== Proteins differing between polysome and monosome fractions of cycloheximide-treated rat cortical neurons [1-260 of 521] ==

Cultured mature rat cortical neurons were treated with cycloheximide to freeze ribosomes on mRNA, and their lysates were separated on sucrose gradients. The heavy polysome fraction, made of mRNAs carrying several ribosomes, was compared with the lighter 80S monosome fraction. A sucrose gradient separates by size, so any large complex of similar size sediments with each ribosomal peak. Proteins were identified using human sequences.

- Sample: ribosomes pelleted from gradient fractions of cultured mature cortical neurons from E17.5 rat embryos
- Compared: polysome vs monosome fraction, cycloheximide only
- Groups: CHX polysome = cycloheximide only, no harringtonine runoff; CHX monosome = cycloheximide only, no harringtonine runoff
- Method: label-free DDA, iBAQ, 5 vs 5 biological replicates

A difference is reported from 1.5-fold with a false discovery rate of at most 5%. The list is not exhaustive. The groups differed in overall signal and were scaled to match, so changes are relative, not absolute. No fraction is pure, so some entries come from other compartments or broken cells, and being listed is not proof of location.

Of 958 proteins tested, 267 were higher and 254 lower in “CHX polysome” than in “CHX monosome”.

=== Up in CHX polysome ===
UPF1 (Regulator of nonsense transcripts 1): 61×, 5/5 agree; AGO1 (Protein argonaute-1): 48×, 2/2 agree; ELAVL2 (ELAV-like protein 2): 23×, 3/3 agree; STAU1 (Double-stranded RNA-binding protein Staufen homolog 1): 19×, 3/3 agree; PPIA/PPIAL4F/PPIAL4C/… (Peptidyl-prolyl cis-trans isomerase A): 18×, 5/5 agree; LARP4B (La-related protein 4B): 18×, 2/2 agree; SF3B4 (Splicing factor 3B subunit 4): 15×, 3/3 agree; PABPC1 (Polyadenylate-binding protein 1): 15×, 5/5 agree; SHFL (Shiftless antiviral inhibitor of ribosomal frameshifting protein): 15×, 4/4 agree; CHMP4B (Charged multivesicular body protein 4b): 15×, 3/3 agree; G3BP2 (Ras GTPase-activating protein-binding protein 2): 14×, 5/5 agree; CAPRIN1 (Caprin-1): 14×, 4/4 agree; CELF6/CELF4/CELF3/… (CUGBP Elav-like family member 6): 13×, 3/3 agree; PABPC4 (Polyadenylate-binding protein 4): 13×, 5/5 agree; MYH14 (Myosin-14): 13×, 3/3 agree; NOVA2 (RNA-binding protein Nova-2): 12×, 3/3 agree; ELAVL4 (ELAV-like protein 4): 12×, 5/5 agree; PFN1 (Profilin-1): 11×, 4/4 agree; FAU (Ubiquitin-like FUBI-ribosomal protein eS30 fusion protein): 11×, 4/4 agree.
LMNA (Prelamin-A/C): 11×, 4/4 agree; HDLBP (Vigilin): 10×, 5/5 agree; RPL35 (Large ribosomal subunit protein uL29): 10×, 5/5 agree; ELAVL3 (ELAV-like protein 3): 10×, 3/3 agree; RPS24 (Small ribosomal subunit protein eS24): 10×, 5/5 agree; PURA (Transcriptional activator protein Pur-alpha): 10×, 5/5 agree; RPL36A/RPL36AL (Large ribosomal subunit protein eL42): 10×, 5/5 agree; RPS25 (Small ribosomal subunit protein eS25): 10×, 5/5 agree; RPS23 (Small ribosomal subunit protein uS12): 10×, 5/5 agree; RPS26/RPS26P11 (Small ribosomal subunit protein eS26): 9.9×, 5/5 agree; NOP56 (Nucleolar protein 56): 9.8×, 3/3 agree; RPL28 (Large ribosomal subunit protein eL28): 9.8×, 5/5 agree; OLA1 (Obg-like ATPase 1): 9.7×, 5/5 agree; SNU13 (NHP2-like protein 1): 9.6×, 3/3 agree; RBMX/RBMXL1 (RNA-binding motif protein, X chromosome): 9.5×, 5/5 agree; NUMA1 (Nuclear mitotic apparatus protein 1): 9.5×, 2/2 agree; SNW1 (SNW domain-containing protein 1): 9.4×, 4/4 agree; RPS12 (Small ribosomal subunit protein eS12): 9.4×, 5/5 agree; MFAP1 (Microfibrillar-associated protein 1): 9.3×, 2/2 agree.
RPS6 (Small ribosomal subunit protein eS6): 9.2×, 5/5 agree; RPS15 (Small ribosomal subunit protein uS19): 9.2×, 5/5 agree; RPL14 (Large ribosomal subunit protein eL14): 9.1×, 5/5 agree; HP1BP3 (Heterochromatin protein 1-binding protein 3): 9×, 5/5 agree; RPS19 (Small ribosomal subunit protein eS19): 8.9×, 5/5 agree; PTGES3 (Prostaglandin E synthase 3): 8.9×, 4/4 agree; RPS5 (Small ribosomal subunit protein uS7): 8.9×, 5/5 agree; RALY (RNA-binding protein Raly): 8.9×, 4/4 agree; STAU2 (Double-stranded RNA-binding protein Staufen homolog 2): 8.9×, 5/5 agree; PGAM5 (Serine/threonine-protein phosphatase PGAM5, mitochondrial): 8.9×, 5/5 agree; SERBP1 (SERPINE1 mRNA-binding protein 1): 8.8×, 5/5 agree; PURG (Purine-rich element-binding protein gamma): 8.8×, 3/3 agree; RPS8 (Small ribosomal subunit protein eS8): 8.7×, 5/5 agree; UCHL1 (Ubiquitin carboxyl-terminal hydrolase isozyme L1): 8.7×, 4/4 agree; RPS20 (Small ribosomal subunit protein uS10): 8.7×, 5/5 agree; RPL24 (Large ribosomal subunit protein eL24): 8.7×, 5/5 agree; H1-0 (Histone H1.0): 8.5×, 3/3 agree; SF3A3 (Splicing factor 3A subunit 3): 8.5×, 4/4 agree; RRBP1 (Ribosome-binding protein 1): 8.5×, 5/5 agree.
DDX21 (Nucleolar RNA helicase 2): 8.3×, 2/2 agree; LAMTOR5 (Ragulator complex protein LAMTOR5): 8.2×, 2/2 agree; RPSA (Small ribosomal subunit protein uS2): 8.1×, 5/5 agree; RPS21 (Small ribosomal subunit protein eS21): 8.1×, 5/5 agree; RPL17 (Large ribosomal subunit protein uL22): 8.1×, 5/5 agree; HNRNPC (Heterogeneous nuclear ribonucleoproteins C1/C2): 7.9×, 5/5 agree; GDI2 (Rab GDP dissociation inhibitor beta): 7.9×, 2/2 agree; RPS16 (Small ribosomal subunit protein uS9): 7.9×, 5/5 agree; PUM2/PUM1 (Pumilio homolog 2): 7.8×, 2/2 agree; RPS28 (Small ribosomal subunit protein eS28): 7.8×, 5/5 agree; BTF3 (Transcription factor BTF3): 7.7×, 4/4 agree; RPS13 (Small ribosomal subunit protein uS15): 7.7×, 5/5 agree; RPS17 (Small ribosomal subunit protein eS17): 7.7×, 5/5 agree; BIRC6 (Dual E2 ubiquitin-conjugating enzyme/E3 ubiquitin-protein ligase BIRC6): 7.6×, 3/3 agree; CDC5L (Cell division cycle 5-like protein): 7.5×, 2/2 agree; SNRPA1 (U2 small nuclear ribonucleoprotein A'): 7.5×, 5/5 agree; RPS27 (Small ribosomal subunit protein eS27): 7.3×, 5/5 agree; RPL18A (Large ribosomal subunit protein eL20): 7.2×, 5/5 agree; RPS2 (Small ribosomal subunit protein uS5): 7.2×, 5/5 agree.
SRSF10/SRSF12 (Serine/arginine-rich splicing factor 10): 7.2×, 4/4 agree; RPS10/RPS10P5 (Small ribosomal subunit protein eS10): 7.2×, 5/5 agree; RPL23A (Large ribosomal subunit protein uL23): 7.2×, 5/5 agree; RPL18 (Large ribosomal subunit protein eL18): 7.1×, 5/5 agree; RPL10A (Large ribosomal subunit protein uL1): 7×, 5/5 agree; RPL11 (Large ribosomal subunit protein uL5): 7×, 5/5 agree; RPL8 (Large ribosomal subunit protein uL2): 7×, 5/5 agree; FRY (Protein furry homolog): 7×, 3/3 agree; RPL36 (Large ribosomal subunit protein eL36): 7×, 5/5 agree; RPL30 (Large ribosomal subunit protein eL30): 6.9×, 5/5 agree; RPL37A (Large ribosomal subunit protein eL43): 6.8×, 5/5 agree; NCBP1 (Nuclear cap-binding protein subunit 1): 6.8×, 2/2 agree; RPS3 (Small ribosomal subunit protein uS3): 6.8×, 5/5 agree; RPL9 (Large ribosomal subunit protein uL6): 6.8×, 5/5 agree; RPL22 (Large ribosomal subunit protein eL22): 6.7×, 5/5 agree; RPS7 (Small ribosomal subunit protein eS7): 6.7×, 5/5 agree; RPL5 (Large ribosomal subunit protein uL18): 6.5×, 5/5 agree; RPLP0/RPLP0P6 (Large ribosomal subunit protein uL10): 6.5×, 5/5 agree; ARF1/ARF3 (ADP-ribosylation factor 1): 6.4×, 4/4 agree.
RPL4 (Large ribosomal subunit protein uL4): 6.4×, 5/5 agree; NPM1 (Nucleophosmin): 6.4×, 5/5 agree; YBX1 (Y-box-binding protein 1): 6.3×, 5/5 agree; H1-2 (Histone H1.2): 6.3×, 5/5 agree; RPS9 (Small ribosomal subunit protein uS4): 6.3×, 5/5 agree; SF3B6 (Splicing factor 3B subunit 6): 6.3×, 4/4 agree; RPL22L1 (Ribosomal protein eL22-like): 6.3×, 5/5 agree; RPL3 (Large ribosomal subunit protein uL3): 6.3×, 5/5 agree; RPL31 (Large ribosomal subunit protein eL31): 6.2×, 5/5 agree; RPL19 (Large ribosomal subunit protein eL19): 6.1×, 5/5 agree; RPS4X (Small ribosomal subunit protein eS4, X isoform): 6×, 5/5 agree; RPL23 (Large ribosomal subunit protein uL14): 6×, 5/5 agree; RPS29 (Small ribosomal subunit protein uS14): 5.9×, 4/4 agree; RPS3A (Small ribosomal subunit protein eS1): 5.9×, 5/5 agree; RPL7A (Large ribosomal subunit protein eL8): 5.8×, 5/5 agree; RPS14 (Small ribosomal subunit protein uS11): 5.8×, 5/5 agree; RPS15A (Small ribosomal subunit protein uS8): 5.8×, 5/5 agree; FBLL1 (RNA 2'-O-methyltransferase FBLL1): 5.7×, 3/3 agree; RPL12 (Large ribosomal subunit protein uL11): 5.5×, 5/5 agree.
RPL15 (Large ribosomal subunit protein eL15): 5.4×, 5/5 agree; RPL26/RPL26L1 (Large ribosomal subunit protein uL24): 5.4×, 5/5 agree; NACAD (NAC-alpha domain-containing protein 1): 5.4×, 3/3 agree; TRIM3 (Tripartite motif-containing protein 3): 5.3×, 2/2 agree; RACK1 (Small ribosomal subunit protein RACK1): 5.3×, 5/5 agree; RPS18 (Small ribosomal subunit protein uS13): 5.3×, 5/5 agree; FAM120A (Constitutive coactivator of PPAR-gamma-like protein 1): 5.3×, 4/4 agree; BTF3L4 (Transcription factor BTF3 homolog 4): 5.2×, 5/5 agree; H1-5 (Histone H1.5): 5.2×, 5/5 agree; SNRPG/SNRPGP15 (Small nuclear ribonucleoprotein G): 5.1×, 5/5 agree; HK1 (Hexokinase-1): 5.1×, 5/5 agree; RPS11 (Small ribosomal subunit protein uS17): 5.1×, 5/5 agree; RPL7 (Large ribosomal subunit protein uL30): 5.1×, 5/5 agree; WDR47 (WD repeat-containing protein 47): 5×, 2/2 agree; PURB (Transcriptional regulator protein Pur-beta): 5×, 5/5 agree; RPL32 (Large ribosomal subunit protein eL32): 5×, 5/5 agree.

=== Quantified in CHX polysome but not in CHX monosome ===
DKC1 (H/ACA ribonucleoprotein complex subunit DKC1): 4/5 replicates.

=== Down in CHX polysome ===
PSMA7 (Proteasome subunit alpha type-7): 43×, 3/3 agree; PSMA1 (Proteasome subunit alpha type-1): 43×, 3/3 agree; ITPR2 (Inositol 1,4,5-trisphosphate-gated calcium channel ITPR2): 42×, 2/2 agree; PSMB1 (Proteasome subunit beta type-1): 36×, 4/4 agree; PSMA3 (Proteasome subunit alpha type-3): 34×, 4/4 agree; PSMA6 (Proteasome subunit alpha type-6): 32×, 4/4 agree; PSMA2 (Proteasome subunit alpha type-2): 27×, 4/4 agree; PSMB3 (Proteasome subunit beta type-3): 26×, 3/3 agree.
PSMA4 (Proteasome subunit alpha type-4): 22×, 3/3 agree; PSMA5 (Proteasome subunit alpha type-5): 22×, 2/2 agree; PSMB5 (Proteasome subunit beta type-5): 20×, 2/2 agree; PDHA1 (Pyruvate dehydrogenase E1 component subunit alpha, somatic form, mitochondrial): 19×, 4/4 agree; NDUFS3 (NADH dehydrogenase [ubiquinone] iron-sulfur protein 3, mitochondrial): 18×, 3/3 agree; PSMB7 (Proteasome subunit beta type-7): 17×, 4/4 agree; GLUL (Glutamine synthetase): 16×, 5/5 agree; DNM1L (Dynamin-1-like protein): 16×, 3/3 agree.
COPG1 (Coatomer subunit gamma-1): 15×, 3/3 agree; OGDH (2-oxoglutarate dehydrogenase complex component E1): 15×, 4/4 agree; PDHB (Pyruvate dehydrogenase E1 component subunit beta, mitochondrial): 14×, 4/4 agree; NDUFS2 (NADH dehydrogenase [ubiquinone] iron-sulfur protein 2, mitochondrial): 13×, 4/4 agree; TPP2 (Tripeptidyl-peptidase 2): 13×, 5/5 agree; NDUFA13 (NADH dehydrogenase [ubiquinone] 1 alpha subcomplex subunit 13): 12×, 3/3 agree; CTTN (Src substrate cortactin): 12×, 5/5 agree; ALDOC (Fructose-bisphosphate aldolase C): 11×, 3/3 agree.
COPB1 (Coatomer subunit beta): 11×, 3/3 agree; NEMF (Ribosome quality control complex subunit NEMF): 10×, 3/3 agree; PSMD13 (26S proteasome non-ATPase regulatory subunit 13): 10×, 5/5 agree; FLNC (Filamin-C): 9.9×, 2/2 agree; PSMD7 (26S proteasome non-ATPase regulatory subunit 7): 9.7×, 4/4 agree; PSMD8 (26S proteasome non-ATPase regulatory subunit 8): 9.6×, 5/5 agree; PSMD1 (26S proteasome non-ATPase regulatory subunit 1): 9.3×, 5/5 agree; FTH1 (Ferritin heavy chain): 9.2×, 3/3 agree.
ACTN4 (Alpha-actinin-4): 9.1×, 3/3 agree; NDUFAB1 (Acyl carrier protein, mitochondrial): 9×, 3/3 agree; PSMD12 (26S proteasome non-ATPase regulatory subunit 12): 8.8×, 5/5 agree; PFKM (ATP-dependent 6-phosphofructokinase, muscle type): 8.7×, 3/3 agree; PSMC6 (26S proteasome regulatory subunit 10B): 8.6×, 4/4 agree; PSMD11 (26S proteasome non-ATPase regulatory subunit 11): 8.5×, 5/5 agree; ALDH18A1 (Delta-1-pyrroline-5-carboxylate synthase): 8.4×, 3/3 agree; PKM (Pyruvate kinase PKM): 8.2×, 4/4 agree.
MTCL3 (Microtubule cross-linking factor 3): 8.1×, 2/2 agree; PC (Pyruvate carboxylase, mitochondrial): 8.1×, 2/2 agree; CORO2B (Coronin-2B): 7.6×, 4/4 agree; NDUFS8 (NADH dehydrogenase [ubiquinone] iron-sulfur protein 8, mitochondrial): 7.6×, 3/3 agree; PSMC5 (26S proteasome regulatory subunit 8): 7.6×, 5/5 agree; NDUFV1 (NADH dehydrogenase [ubiquinone] flavoprotein 1, mitochondrial): 7.6×, 5/5 agree; DLAT (Dihydrolipoyllysine-residue acetyltransferase component of pyruvate dehydrogenase complex, mitochondrial): 7.6×, 5/5 agree; CCT8 (T-complex protein 1 subunit theta): 7.5×, 5/5 agree.
PRDX3 (Thioredoxin-dependent peroxide reductase, mitochondrial): 7.3×, 3/3 agree; CDH13 (Cadherin-13): 7.1×, 3/3 agree; TMED10 (Transmembrane emp24 domain-containing protein 10): 7×, 2/2 agree; SLC2A1 (Solute carrier family 2, facilitated glucose transporter member 1): 7×, 2/2 agree; CORO1C (Coronin-1C): 7×, 4/4 agree; MVP (Major vault protein): 6.9×, 5/5 agree; PSMC2 (26S proteasome regulatory subunit 7): 6.8×, 5/5 agree; DLST (Dihydrolipoyllysine-residue succinyltransferase component of 2-oxoglutarate dehydrogenase complex, mitochondrial): 6.8×, 3/3 agree.
PSMD14 (26S proteasome non-ATPase regulatory subunit 14): 6.8×, 5/5 agree; OPA1 (Dynamin-like GTPase OPA1, mitochondrial): 6.6×, 3/3 agree; SLC25A11 (Mitochondrial 2-oxoglutarate/malate carrier protein): 6.4×, 2/2 agree; DCTN2 (Dynactin subunit 2): 6.4×, 3/3 agree; NDUFS1 (NADH-ubiquinone oxidoreductase 75 kDa subunit, mitochondrial): 6.3×, 5/5 agree; PSMC4 (26S proteasome regulatory subunit 6B): 6.2×, 4/4 agree; DCTN4 (Dynactin subunit 4): 6.2×, 2/2 agree; PSMC3 (26S proteasome regulatory subunit 6A): 6.1×, 5/5 agree.
LDHB (L-lactate dehydrogenase B chain): 6.1×, 3/3 agree; COPS2 (COP9 signalosome complex subunit 2): 6×, 2/2 agree; CCT5 (T-complex protein 1 subunit epsilon): 5.9×, 5/5 agree; ARHGEF7 (Rho guanine nucleotide exchange factor 7): 5.9×, 2/2 agree; SLC1A3 (Excitatory amino acid transporter 1): 5.9×, 2/2 agree; ATP1A1 (Sodium/potassium-transporting ATPase subunit alpha-1): 5.8×, 4/4 agree; MYH9 (Myosin-9): 5.8×, 4/4 agree; NF1 (Neurofibromin): 5.8×, 3/3 agree.
CCT4 (T-complex protein 1 subunit delta): 5.7×, 5/5 agree; CCT6A (T-complex protein 1 subunit zeta): 5.7×, 5/5 agree; FLNA (Filamin-A): 5.7×, 4/4 agree; DMXL2 (DmX-like protein 2): 5.6×, 4/4 agree; CCT3 (T-complex protein 1 subunit gamma): 5.5×, 5/5 agree; TUBG1/TUBG2 (Tubulin gamma-1 chain): 5.5×, 4/4 agree; SLC25A22 (Mitochondrial glutamate carrier 1): 5.4×, 3/3 agree; PHB2 (Prohibitin-2): 5.4×, 5/5 agree.
IDH3A (Isocitrate dehydrogenase [NAD] subunit alpha, mitochondrial): 5.3×, 4/4 agree; ATP6V1E1/ATP6V1E2 (V-type proton ATPase subunit E 1): 5.3×, 4/4 agree; CCT7 (T-complex protein 1 subunit eta): 5.1×, 5/5 agree; RUVBL2 (RuvB-like 2): 5.1×, 4/4 agree; GLUD1/GLUD2 (Glutamate dehydrogenase 1, mitochondrial): 5.1×, 5/5 agree; NDUFA8 (NADH dehydrogenase [ubiquinone] 1 alpha subcomplex subunit 8): 5.1×, 3/3 agree; TFRC (Transferrin receptor protein 1): 5×, 3/3 agree; NDUFA6 (NADH dehydrogenase [ubiquinone] 1 alpha subcomplex subunit 6): 4.9×, 3/3 agree.
SLC25A3 (Solute carrier family 25 member 3): 4.9×, 3/3 agree; NDUFV2 (NADH dehydrogenase [ubiquinone] flavoprotein 2, mitochondrial): 4.9×, 4/4 agree; PSMD2 (26S proteasome non-ATPase regulatory subunit 2): 4.8×, 5/5 agree; ACTR1A (Alpha-centractin): 4.8×, 3/3 agree; DPYSL3 (Dihydropyrimidinase-related protein 3): 4.8×, 5/5 agree; ACLY (ATP-citrate synthase): 4.8×, 5/5 agree; CACNA2D1 (Voltage-dependent calcium channel subunit alpha-2/delta-1): 4.7×, 3/3 agree; PRPSAP2 (Phosphoribosyl pyrophosphate synthase-associated protein 2): 4.6×, 2/2 agree.
TCP1 (T-complex protein 1 subunit alpha): 4.6×, 5/5 agree; PAICS (Bifunctional phosphoribosylaminoimidazole carboxylase/phosphoribosylaminoimidazole succinocarboxamide synthetase): 4.4×, 2/2 agree; GPM6B (Glycoprotein M6B): 4.3×, 5/5 agree; CDH2 (Cadherin-2): 4.3×, 3/3 agree; PYGB (Glycogen phosphorylase, brain form): 4.3×, 3/3 agree; NONO (Non-POU domain-containing octamer-binding protein): 4.3×, 2/2 agree; CRMP1 (Dihydropyrimidinase-related protein 1): 4.2×, 5/5 agree; RUVBL1 (RuvB-like 1): 4.2×, 4/4 agree.
SFXN5 (Sideroflexin-5): 4.2×, 2/2 agree; SYP (Synaptophysin): 4.2×, 3/3 agree; LDHA (L-lactate dehydrogenase A chain): 4.1×, 3/3 agree; ATP2A2 (Sarcoplasmic/endoplasmic reticulum calcium ATPase 2): 4.1×, 4/4 agree; PPP2R5E (Serine/threonine-protein phosphatase 2A 56 kDa regulatory subunit epsilon isoform): 4.1×, 2/2 agree; KIDINS220 (Kinase D-interacting substrate of 220 kDa): 4.1×, 2/2 agree; SLC25A20 (Mitochondrial carnitine/acylcarnitine carrier protein): 4.1×, 2/2 agree; VARS1 (Valine--tRNA ligase): 4.1×, 3/3 agree.
MYO6 (Unconventional myosin-VI): 4.1×, 4/4 agree; LIG3 (DNA ligase 3): 4×, 2/2 agree; DYNC1LI1 (Cytoplasmic dynein 1 light intermediate chain 1): 4×, 3/3 agree; SLC1A2 (Excitatory amino acid transporter 2): 4×, 2/2 agree; EEF2 (Elongation factor 2): 4×, 5/5 agree; SND1 (Staphylococcal nuclease domain-containing protein 1): 3.9×, 5/5 agree; PHB1 (Prohibitin 1): 3.9×, 5/5 agree; ALDOA (Fructose-bisphosphate aldolase A): 3.9×, 4/4 agree.
PARP1 (Poly [ADP-ribose] polymerase 1): 3.9×, 3/3 agree; VAC14 (Protein VAC14 homolog): 3.9×, 3/3 agree; LINGO1 (Leucine-rich repeat and immunoglobulin-like domain-containing nogo receptor-interacting protein 1): 3.8×, 2/2 agree; SEPTIN5 (Septin-5): 3.8×, 4/4 agree; KCTD12 (BTB/POZ domain-containing protein KCTD12): 3.8×, 2/2 agree; POR (NADPH--cytochrome P450 reductase): 3.8×, 4/4 agree; CLTA (Clathrin light chain A): 3.8×, 4/4 agree; WDR7 (WD repeat-containing protein 7): 3.8×, 5/5 agree.
TMOD2 (Tropomodulin-2): 3.7×, 4/4 agree.

The polysome side is rich in mRNA-binding proteins such as UPF1, AGO1, PABPC1, STAU1, CAPRIN1 and the neuronal ELAV and CELF families, which travel with mRNAs carrying ribosomes. The monosome side is dominated by proteasome subunits, respiratory chain complex I and pyruvate dehydrogenase subunits and coatomer. These are large complexes that sediment near the 80S peak, so their enrichment does not imply binding to ribosomes.